PA2729 (Uncharacterized protein) in Pseudomonas aeruginosa

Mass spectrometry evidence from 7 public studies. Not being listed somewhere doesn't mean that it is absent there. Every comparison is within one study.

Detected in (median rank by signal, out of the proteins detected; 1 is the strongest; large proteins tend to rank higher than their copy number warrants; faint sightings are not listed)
• cultured cells (Pseudomonas aeruginosa with Pseudomonas phage phiKZ)  #1800 of 3000 (2 studies, 1300 to 2200)
• cultured cells  #2100 of 3800 (5 studies, 1700 to 2500)
• cultured cells (Pseudomonas aeruginosa with Pseudomonas phage WCHPA-P1)  #2300 of 3400 (1 study)